MARCHF5 E3 ubiquitin-protein ligase MARCHF5, Bos taurus

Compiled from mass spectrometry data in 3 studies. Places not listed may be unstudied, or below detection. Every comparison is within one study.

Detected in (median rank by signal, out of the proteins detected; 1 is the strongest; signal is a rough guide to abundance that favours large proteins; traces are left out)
* sperm [no. 1600 of 2500 (1 study)]
* kidney [no. 2700 of 5200 (1 study)]
* granulosa cells [no. 2600 of 4100 (1 study)]